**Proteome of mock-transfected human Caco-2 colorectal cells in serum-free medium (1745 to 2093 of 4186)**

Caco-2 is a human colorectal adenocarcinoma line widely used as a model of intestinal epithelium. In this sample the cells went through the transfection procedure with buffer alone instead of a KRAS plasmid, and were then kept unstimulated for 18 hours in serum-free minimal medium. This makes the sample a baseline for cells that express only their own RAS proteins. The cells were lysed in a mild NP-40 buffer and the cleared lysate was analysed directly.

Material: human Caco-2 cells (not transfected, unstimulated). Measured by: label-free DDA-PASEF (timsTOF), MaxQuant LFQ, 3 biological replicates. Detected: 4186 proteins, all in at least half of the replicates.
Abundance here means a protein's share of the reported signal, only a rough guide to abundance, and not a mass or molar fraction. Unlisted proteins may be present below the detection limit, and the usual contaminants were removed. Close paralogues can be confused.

| Gene name | Protein | Share (ppm) |
| --- | --- | --- |
| CHEK1 | Serine/threonine-protein kinase Chk1 | 94 |
| HNRNPLL | Heterogeneous nuclear ribonucleoprotein L-like | 94 |
| SCYL1 | N-terminal kinase-like protein | 93 |
| NOB1 | RNA-binding protein NOB1 | 93 |
| HMBS | Porphobilinogen deaminase | 93 |
| ALG5 | Dolichyl-phosphate beta-glucosyltransferase | 93 |
| QRICH1 | Transcriptional regulator QRICH1 | 93 |
| ARPC5 | Actin-related protein 2/3 complex subunit 5 | 93 |
| ITCH | E3 ubiquitin-protein ligase Itchy homolog | 93 |
| CWC15 | Spliceosome-associated protein CWC15 homolog | 93 |
| KIFBP | KIF-binding protein | 93 |
| TXNRD1 | Thioredoxin reductase 1, cytoplasmic | 93 |
| TUBG1/TUBG2 | Tubulin gamma-1 chain | 93 |
| LUC7L | Putative RNA-binding protein Luc7-like 1 | 92 |
| VDAC1 | Non-selective voltage-gated ion channel VDAC1 | 92 |
| SLC39A7 | Zinc transporter SLC39A7 | 92 |
| POLD1 | DNA polymerase delta catalytic subunit | 92 |
| PPFIA1 | Liprin-alpha-1 | 92 |
| NIT2 | Omega-amidase NIT2 | 92 |
| POF1B | Protein POF1B | 92 |
| EXOSC10 | Exosome complex component 10 | 92 |
| ZNF622 | Cytoplasmic 60S subunit biogenesis factor ZNF622 | 92 |
| XYLB | Xylulose kinase | 92 |
| MAGED2 | Melanoma-associated antigen D2 | 92 |
| AP2M1 | AP-2 complex subunit mu | 92 |
| RBM47 | RNA-binding protein 47 | 92 |
| EXOSC4 | Exosome complex component RRP41 | 92 |
| PDIA5 | Protein disulfide-isomerase A5 | 91 |
| CNOT3 | CCR4-NOT transcription complex subunit 3 | 91 |
| FABP1/PRDM10 | Fatty acid-binding protein, liver | 91 |
| UBE3A | Ubiquitin-protein ligase E3A | 91 |
| RBM25 | RNA-binding protein 25 | 91 |
| NDRG1 | Protein NDRG1 | 91 |
| MCMBP | Mini-chromosome maintenance complex-binding protein | 91 |
| BIRC6 | Dual E2 ubiquitin-conjugating enzyme/E3 ubiquitin-protein ligase BIRC6 | 91 |
| HOOK1 | Protein Hook homolog 1 | 91 |
| PLOD1 | Procollagen-lysine,2-oxoglutarate 5-dioxygenase 1 | 91 |
| ZC3H18 | Zinc finger CCCH domain-containing protein 18 | 91 |
| UCK1 | Uridine-cytidine kinase 1 | 90 |
| LMO7 | LIM domain only protein 7 | 90 |
| ARHGAP18 | Rho GTPase-activating protein 18 | 90 |
| STX5 | Syntaxin-5 | 90 |
| BABAM2 | BRISC and BRCA1-A complex member 2 | 90 |
| MTDH | Protein LYRIC | 90 |
| ANKHD1 | Ankyrin repeat and KH domain-containing protein 1 | 90 |
| SMC1A | Structural maintenance of chromosomes protein 1A | 90 |
| DDI2 | Protein DDI1 homolog 2 | 90 |
| SEC24B | Protein transport protein Sec24B | 90 |
| MAP2K1 | Dual specificity mitogen-activated protein kinase kinase 1 | 90 |
| GTPBP6 | Putative GTP-binding protein 6 | 90 |
| SCAMP2 | Secretory carrier-associated membrane protein 2 | 90 |
| SPC24 | Kinetochore protein Spc24 | 89 |
| COPS7B | COP9 signalosome complex subunit 7b | 89 |
| DECR1 | 2,4-dienoyl-CoA reductase [(3E)-enoyl-CoA-producing], mitochondrial | 89 |
| CSK | Tyrosine-protein kinase CSK | 89 |
| PPL | Periplakin | 89 |
| OGT | UDP-N-acetylglucosamine--peptide N-acetylglucosaminyltransferase 110 kDa subunit | 89 |
| ANP32E | Acidic leucine-rich nuclear phosphoprotein 32 family member E | 89 |
| MAP2K3 | Dual specificity mitogen-activated protein kinase kinase 3 | 89 |
| EXOSC6 | Exosome complex component MTR3 | 89 |
| PPP1R7 | Protein phosphatase 1 regulatory subunit 7 | 89 |
| CTBP2 | C-terminal-binding protein 2 | 89 |
| HK2 | Hexokinase-2 | 89 |
| CHID1 | Chitinase domain-containing protein 1 | 89 |
| MTX1 | Metaxin-1 | 88 |
| BAIAP2 | BAR/IMD domain-containing adapter protein 2 | 88 |
| LAMB1 | Laminin subunit beta-1 | 88 |
| PPA2 | Inorganic pyrophosphatase 2, mitochondrial | 88 |
| GOLGA2 | Golgin subfamily A member 2 | 88 |
| XIRP2 | Xin actin-binding repeat-containing protein 2 | 88 |
| RAB4A | Ras-related protein Rab-4A | 88 |
| UBE2S | Ubiquitin-conjugating enzyme E2 S | 88 |
| KPNA4 | Importin subunit alpha-3 | 88 |
| SDF4 | 45 kDa calcium-binding protein | 88 |
| NARS2 | Asparaginyl-tRNA synthetase | 88 |
| CNOT9 | CCR4-NOT transcription complex subunit 9 | 88 |
| HEATR3 | HEAT repeat-containing protein 3 | 88 |
| CPPED1 | Serine/threonine-protein phosphatase CPPED1 | 88 |
| CHMP3 | Charged multivesicular body protein 3 | 88 |
| PARD6B | Partitioning defective 6 homolog beta | 87 |
| CPD | Carboxypeptidase D | 87 |
| FERMT2 | Fermitin family homolog 2 | 87 |
| FOXK1 | Forkhead box protein K1 | 87 |
| NUP54 | Nucleoporin p54 | 87 |
| DRG2 | Developmentally-regulated GTP-binding protein 2 | 87 |
| FKBP10 | Peptidyl-prolyl cis-trans isomerase FKBP10 | 87 |
| NMD3 | 60S ribosomal export protein NMD3 | 87 |
| MRPS7 | Small ribosomal subunit protein uS7m | 87 |
| PCID2 | PCI domain-containing protein 2 | 87 |
| CAB39 | Calcium-binding protein 39 | 87 |
| CRK | Adapter molecule crk | 87 |
| LPP | Lipoma-preferred partner | 87 |
| CYP2S1 | Cytochrome P450 2S1 | 87 |
| OSGEP | tRNA N6-adenosine threonylcarbamoyltransferase | 87 |
| GRSF1 | G-rich sequence factor 1 | 87 |
| PLOD3 | Multifunctional procollagen lysine hydroxylase and glycosyltransferase LH3 | 87 |
| PEX3 | Peroxisomal biogenesis factor 3 | 87 |
| GLUL | Glutamine synthetase | 86 |
| NEU1 | Sialidase-1 | 86 |
| MAPK3 | Mitogen-activated protein kinase 3 | 86 |
| NOSIP | Nitric oxide synthase-interacting protein | 86 |
| GNL3 | Guanine nucleotide-binding protein-like 3 | 86 |
| CDC5L | Cell division cycle 5-like protein | 86 |
| PRKAG1 | 5'-AMP-activated protein kinase subunit gamma-1 | 86 |
| IDH2 | Isocitrate dehydrogenase [NADP], mitochondrial | 86 |
| PITPNA | Phosphatidylinositol transfer protein alpha isoform | 86 |
| S100A4 | Protein S100-A4 | 86 |
| PGM2 | Phosphopentomutase | 86 |
| CDK7 | Cyclin-dependent kinase 7 | 86 |
| NDEL1 | Nuclear distribution protein nudE-like 1 | 86 |
| RAVER1 | Ribonucleoprotein PTB-binding 1 | 86 |
| RABGAP1 | Rab GTPase-activating protein 1 | 85 |
| KDM1A | Lysine-specific histone demethylase 1A | 85 |
| NDRG2 | Protein NDRG2 | 85 |
| PPP4R2 | Serine/threonine-protein phosphatase 4 regulatory subunit 2 | 85 |
| DNAAF5 | Dynein axonemal assembly factor 5 | 85 |
| TRA2B | Transformer-2 protein homolog beta | 85 |
| NRDC | Nardilysin | 85 |
| LARP7 | La-related protein 7 | 84 |
| ARL6IP5 | PRA1 family protein 3 | 84 |
| LIN7C | Protein lin-7 homolog C | 84 |
| BANF1 | Barrier-to-autointegration factor | 84 |
| PDE12 | 2',5'-phosphodiesterase 12 | 84 |
| SUMF2 | Inactive C-alpha-formylglycine-generating enzyme 2 | 84 |
| GGCX | Vitamin K-dependent gamma-carboxylase | 84 |
| PDCD4 | Programmed cell death protein 4 | 84 |
| PPIP5K2 | Inositol hexakisphosphate and diphosphoinositol-pentakisphosphate kinase 2 | 84 |
| NUDT5 | ADP-sugar pyrophosphatase | 84 |
| TMEM43 | Transmembrane protein 43 | 84 |
| CLASP2 | CLIP-associating protein 2 | 84 |
| KIF4A | Chromosome-associated kinesin KIF4A | 84 |
| BET1 | BET1 homolog | 83 |
| ATG4B | Cysteine protease ATG4B | 83 |
| NDUFA9 | NADH dehydrogenase [ubiquinone] 1 alpha subcomplex subunit 9, mitochondrial | 83 |
| TPM1 | Tropomyosin alpha-1 chain | 83 |
| NHLRC2 | NHL repeat-containing protein 2 | 83 |
| SCAF8 | SR-related and CTD-associated factor 8 | 83 |
| PRPSAP1 | Phosphoribosyl pyrophosphate synthase-associated protein 1 | 83 |
| NDUFAB1 | Acyl carrier protein, mitochondrial | 83 |
| NCAPH | Condensin complex subunit 2 | 83 |
| GOLIM4 | Golgi integral membrane protein 4 | 83 |
| GTF2E1 | General transcription factor IIE subunit 1 | 83 |
| L2HGDH | L-2-hydroxyglutarate dehydrogenase, mitochondrial | 83 |
| BROX | BRO1 domain-containing protein BROX | 83 |
| ACOT13 | Acyl-coenzyme A thioesterase 13 | 83 |
| HSP90AA4P | Putative heat shock protein HSP 90-alpha A4 | 83 |
| IWS1 | Protein IWS1 homolog | 83 |
| TXLNG | Gamma-taxilin | 83 |
| PRP4K | Serine/threonine-protein kinase PRP4 homolog | 83 |
| USP15 | Ubiquitin carboxyl-terminal hydrolase 15 | 83 |
| TFB2M | Dimethyladenosine transferase 2, mitochondrial | 83 |
| PLOD2 | Procollagen-lysine,2-oxoglutarate 5-dioxygenase 2 | 83 |
| VWA3A | von Willebrand factor A domain-containing protein 3A | 83 |
| HNMT | Histamine N-methyltransferase | 82 |
| IPO11 | Importin-11 | 82 |
| CLPB | Mitochondrial disaggregase | 82 |
| GPKOW | G-patch domain and KOW motifs-containing protein | 82 |
| DAD1 | Dolichyl-diphosphooligosaccharide--protein glycosyltransferase subunit DAD1 | 82 |
| UBE2T | Ubiquitin-conjugating enzyme E2 T | 82 |
| EIF4G3 | Eukaryotic translation initiation factor 4 gamma 3 | 82 |
| MAGOHB/MAGOH | Protein mago nashi homolog 2 | 82 |
| LDAH | Lipid droplet-associated hydrolase | 82 |
| OPA1 | Dynamin-like GTPase OPA1, mitochondrial | 82 |
| ABCB6 | ATP-binding cassette sub-family B member 6 | 82 |
| PGP | Glycerol-3-phosphate phosphatase | 82 |
| NTPCR | Cancer-related nucleoside-triphosphatase | 82 |
| NEK2 | Serine/threonine-protein kinase Nek2 | 82 |
| ARIH1 | E3 ubiquitin-protein ligase ARIH1 | 82 |
| PMM2 | Phosphomannomutase 2 | 81 |
| DNAJC5 | DnaJ homolog subfamily C member 5 | 81 |
| RFC4 | Replication factor C subunit 4 | 81 |
| KIF2A | Kinesin-like protein KIF2A | 81 |
| EIF2B5 | Translation initiation factor eIF2B subunit epsilon | 81 |
| DERA | Deoxyribose-phosphate aldolase | 81 |
| LRWD1 | Leucine-rich repeat and WD repeat-containing protein 1 | 81 |
| GGH | Gamma-glutamyl hydrolase | 81 |
| ORC4 | Origin recognition complex subunit 4 | 81 |
| RABEPK | Rab9 effector protein with kelch motifs | 81 |
| WDR11 | WD repeat-containing protein 11 | 81 |
| MRPL44 | Large ribosomal subunit protein mL44 | 81 |
| AGFG1 | Arf-GAP domain and FG repeat-containing protein 1 | 81 |
| RPA2 | Replication protein A 32 kDa subunit | 80 |
| MCAT | Malonyl-CoA-acyl carrier protein transacylase, mitochondrial | 80 |
| RALY | RNA-binding protein Raly | 80 |
| SPECC1L | Cytospin-A | 80 |
| MRGBP | MRG/MORF4L-binding protein | 80 |
| TRRAP | Transformation/transcription domain-associated protein | 80 |
| PRMT3 | Protein arginine N-methyltransferase 3 | 80 |
| PRKRA | Interferon-inducible double-stranded RNA-dependent protein kinase activator A | 80 |
| RCOR1 | REST corepressor 1 | 80 |
| TUBB3 | Tubulin beta-3 chain | 80 |
| GCC2 | GRIP and coiled-coil domain-containing protein 2 | 80 |
| PTBP3 | Polypyrimidine tract-binding protein 3 | 80 |
| PTPN23 | Tyrosine-protein phosphatase non-receptor type 23 | 80 |
| TTK | Dual specificity protein kinase TTK | 80 |
| CUL5 | Cullin-5 | 80 |
| UROD | Uroporphyrinogen decarboxylase | 80 |
| PXN | Paxillin | 80 |
| DHX29 | ATP-dependent RNA helicase DHX29 | 80 |
| PPP1CB | Serine/threonine-protein phosphatase PP1-beta catalytic subunit | 80 |
| DCDC2 | Doublecortin domain-containing protein 2 | 80 |
| CSRP1 | Cysteine and glycine-rich protein 1 | 80 |
| PFDN6 | Prefoldin subunit 6 | 80 |
| TIMM50 | Mitochondrial import inner membrane translocase subunit TIM50 | 80 |
| PURB | Transcriptional regulator protein Pur-beta | 79 |
| DNAJA3 | DnaJ homolog subfamily A member 3, mitochondrial | 79 |
| TCAF1 | TRPM8 channel-associated factor 1 | 79 |
| PPP1R14B | Protein phosphatase 1 regulatory subunit 14B | 79 |
| ALDH6A1 | Methylmalonate-semialdehyde/malonate-semialdehyde dehydrogenase [acylating], mitochondrial | 79 |
| PPP3CA | Protein phosphatase 3 catalytic subunit alpha | 79 |
| BOLA2 | BolA-like protein 2 | 79 |
| SCYL2 | SCY1-like protein 2 | 79 |
| IP6K1 | Inositol hexakisphosphate kinase 1 | 79 |
| KDM3B | Lysine-specific demethylase 3B | 79 |
| SMAD5/SMAD9 | Mothers against decapentaplegic homolog 5 | 79 |
| CBL | E3 ubiquitin-protein ligase CBL | 79 |
| TSR2 | Pre-rRNA-processing protein TSR2 homolog | 79 |
| SLC27A2 | Long-chain fatty acid transport protein 2 | 79 |
| FLII | Protein flightless-1 homolog | 79 |
| MVK | Mevalonate kinase | 78 |
| MIPEP | Mitochondrial intermediate peptidase | 78 |
| SNW1 | SNW domain-containing protein 1 | 78 |
| NDUFS3 | NADH dehydrogenase [ubiquinone] iron-sulfur protein 3, mitochondrial | 78 |
| DCP1A | mRNA-decapping enzyme 1A | 78 |
| KIFC1 | Kinesin-like protein KIFC1 | 78 |
| COG7 | Conserved oligomeric Golgi complex subunit 7 | 78 |
| PCIF1 | mRNA (2'-O-methyladenosine-N(6)-)-methyltransferase | 78 |
| DHRS7 | Dehydrogenase/reductase SDR family member 7 | 78 |
| LETM1 | Mitochondrial proton/calcium exchanger protein | 78 |
| ISCU | Iron-sulfur cluster assembly enzyme ISCU | 78 |
| ABCF3 | ATP-binding cassette sub-family F member 3 | 78 |
| SCAMP3 | Secretory carrier-associated membrane protein 3 | 77 |
| EPPK1 | Epiplakin | 77 |
| HS1BP3 | HCLS1-binding protein 3 | 77 |
| ARHGEF16 | Rho guanine nucleotide exchange factor 16 | 77 |
| SPCS2 | Signal peptidase complex subunit 2 | 77 |
| GMPPB | Mannose-1-phosphate guanylyltransferase catalytic subunit beta | 77 |
| GALNT1 | Polypeptide N-acetylgalactosaminyltransferase 1 | 77 |
| DHX36 | ATP-dependent DNA/RNA helicase DHX36 | 77 |
| HNF4A | Hepatocyte nuclear factor 4-alpha | 77 |
| FSCN1 | Fascin | 77 |
| FASTKD2 | FAST kinase domain-containing protein 2, mitochondrial | 77 |
| EIF2B3 | Translation initiation factor eIF2B subunit gamma | 77 |
| SCAF4 | SR-related and CTD-associated factor 4 | 77 |
| PHAX | Phosphorylated adapter RNA export protein | 76 |
| NELFCD | Negative elongation factor C/D | 76 |
| FUBP3 | Far upstream element-binding protein 3 | 76 |
| TBCE | Tubulin-specific chaperone E | 76 |
| XPNPEP3 | Xaa-Pro aminopeptidase 3 | 76 |
| RBP2 | Retinol-binding protein 2 | 76 |
| AMACR | Alpha-methylacyl-CoA racemase | 76 |
| EFHD2 | EF-hand domain-containing protein D2 | 76 |
| METTL1 | tRNA (guanine-N(7)-)-methyltransferase | 76 |
| REPIN1 | DNA-binding protein REPIN1 | 76 |
| LSM8 | U6 snRNA-associated Sm-like protein LSm8 | 76 |
| ALDH16A1 | Aldehyde dehydrogenase family 16 member A1 | 76 |
| RBM22 | Pre-mRNA-splicing factor RBM22 | 76 |
| UBAP2 | Ubiquitin-associated protein 2 | 76 |
| PRKAR2A | cAMP-dependent protein kinase type II-alpha regulatory subunit | 75 |
| PURA | Transcriptional activator protein Pur-alpha | 75 |
| SHROOM2 | Protein Shroom2 | 75 |
| MTAP | S-methyl-5'-thioadenosine phosphorylase | 75 |
| TWF2 | Twinfilin-2 | 75 |
| CDC23 | Cell division cycle protein 23 homolog | 75 |
| PFDN2 | Prefoldin subunit 2 | 75 |
| ALG9 | Alpha-1,2-mannosyltransferase ALG9 | 75 |
| H1-0 | Histone H1.0 | 75 |
| DCTPP1 | dCTP pyrophosphatase 1 | 75 |
| ARF6 | ADP-ribosylation factor 6 | 75 |
| NRBP1 | Nuclear receptor-binding protein | 75 |
| CUX1 | Protein CASP | 75 |
| ATP6V1D | V-type proton ATPase subunit D | 75 |
| COPS5 | COP9 signalosome complex subunit 5 | 75 |
| ACSL1 | Long-chain-fatty-acid--CoA ligase 1 | 74 |
| FBXO22 | F-box only protein 22 | 74 |
| FBL | rRNA 2'-O-methyltransferase fibrillarin | 74 |
| SQSTM1 | Sequestosome-1 | 74 |
| PSME4 | Proteasome activator complex subunit 4 | 74 |
| EIPR1 | EARP and GARP complex-interacting protein 1 | 74 |
| CDK4 | Cyclin-dependent kinase 4 | 74 |
| DYNLT1 | Dynein light chain Tctex-type 1 | 74 |
| SRRM1 | Serine/arginine repetitive matrix protein 1 | 74 |
| UAP1 | UDP-N-acetylhexosamine pyrophosphorylase | 74 |
| VPS13C | Intermembrane lipid transfer protein VPS13C | 74 |
| SYPL1 | Synaptophysin-like protein 1 | 74 |
| PACSIN3 | Protein kinase C and casein kinase substrate in neurons protein 3 | 74 |
| NUP35 | Nucleoporin NUP35 | 74 |
| CHKA | Choline kinase alpha | 74 |
| NELFA | Negative elongation factor A | 74 |
| SLK | STE20-like serine/threonine-protein kinase | 74 |
| UFL1 | E3 UFM1-protein ligase 1 | 74 |
| GOLPH3 | Golgi phosphoprotein 3 | 74 |
| KLC2 | Kinesin light chain 2 | 74 |
| LARP4 | La-related protein 4 | 74 |
| POLD3 | DNA polymerase delta subunit 3 | 73 |
| PATL1 | Protein PAT1 homolog 1 | 73 |
| MGST1 | Microsomal glutathione S-transferase 1 | 73 |
| THRAP3 | Thyroid hormone receptor-associated protein 3 | 73 |
| GIT2 | ARF GTPase-activating protein GIT2 | 73 |
| PIGS | GPI-anchor transamidase component PIGS | 73 |
| ROCK1 | Rho-associated protein kinase 1 | 73 |
| POLR2E | DNA-directed RNA polymerases I, II, and III subunit RPABC1 | 73 |
| UBE2H | Ubiquitin-conjugating enzyme E2 H | 73 |
| NUP160 | Nuclear pore complex protein Nup160 | 73 |
| WDR4 | tRNA (guanine-N(7)-)-methyltransferase non-catalytic subunit WDR4 | 73 |
| PEA15 | Astrocytic phosphoprotein PEA-15 | 73 |
| PDHA1 | Pyruvate dehydrogenase E1 component subunit alpha, somatic form, mitochondrial | 73 |
| HNRNPH3 | Heterogeneous nuclear ribonucleoprotein H3 | 73 |
| POLE3 | DNA polymerase epsilon subunit 3 | 73 |
| SYAP1 | Synapse-associated protein 1 | 73 |
| PARG | Poly(ADP-ribose) glycohydrolase | 73 |
| TRIP13 | Pachytene checkpoint protein 2 homolog | 72 |
| EXOSC8 | Exosome complex component RRP43 | 72 |
| HSPA4L | Heat shock 70 kDa protein 4L | 72 |
| RIF1 | Telomere-associated protein RIF1 | 72 |
| DHX57 | Putative ATP-dependent RNA helicase DHX57 | 72 |
| BCL2L1 | Bcl-2-like protein 1 | 72 |
| SNX4 | Sorting nexin-4 | 72 |
| GINS3 | DNA replication complex GINS protein PSF3 | 72 |
| ARSL | Arylsulfatase L | 72 |
| JMJD6 | Bifunctional arginine demethylase and lysyl-hydroxylase JMJD6 | 72 |
| GALNT2 | Polypeptide N-acetylgalactosaminyltransferase 2 | 72 |
| IGBP1 | Immunoglobulin-binding protein 1 | 72 |
| GLO1 | Lactoylglutathione lyase | 72 |
| XPOT | Exportin-T | 72 |
| IRGQ | Immunity-related GTPase family Q protein | 72 |
| SEC24D | Protein transport protein Sec24D | 72 |
| MRPL58 | Large ribosomal subunit protein mL62 | 71 |
| UTRN | Utrophin | 71 |
| RBBP9 | Serine hydrolase RBBP9 | 71 |
| HMMR | Hyaluronan mediated motility receptor | 71 |
| ERLIN1 | Erlin-1 | 71 |
| PTP4A1/PTP4A2 | Protein tyrosine phosphatase type IVA 1 | 71 |
| FHOD1 | FH1/FH2 domain-containing protein 1 | 71 |
| COX4I1 | Cytochrome c oxidase subunit 4 isoform 1, mitochondrial | 71 |
| NAGA | Alpha-N-acetylgalactosaminidase | 71 |
| ECH1 | Delta(3,5)-Delta(2,4)-dienoyl-CoA isomerase, mitochondrial | 71 |
| PPIL4 | Peptidyl-prolyl cis-trans isomerase-like 4 | 71 |
| CHLSN | Protein cholesin | 71 |
| AFDN | Afadin | 71 |
| DNAJB12 | DnaJ homolog subfamily B member 12 | 71 |
| BCLAF1 | Bcl-2-associated transcription factor 1 | 71 |
| CSTF3 | Cleavage stimulation factor subunit 3 | 71 |
| TBL1XR1 | F-box-like/WD repeat-containing protein TBL1XR1 | 71 |
| DIABLO | Diablo IAP-binding mitochondrial protein | 71 |
| CPSF1 | Cleavage and polyadenylation specificity factor subunit 1 | 70 |
| NOL4L | Nucleolar protein 4-like | 70 |
| TTC1 | Tetratricopeptide repeat protein 1 | 70 |
| GIPC2 | PDZ domain-containing protein GIPC2 | 70 |